**nt5c2b – 5-nucleotidase, cytosolic IIb, Danio rerio [ENSDARP00000112026]**

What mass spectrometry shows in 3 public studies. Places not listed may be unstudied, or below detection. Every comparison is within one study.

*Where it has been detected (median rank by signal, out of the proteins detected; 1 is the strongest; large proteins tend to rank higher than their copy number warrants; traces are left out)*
- embryo — no. 1500 of 7700 (1 study)
- larval trunk — no. 1700 of 5700 (1 study)
- ventricle — no. 3100 of 5000 (1 study)
- atrium — no. 3500 of 5300 (1 study)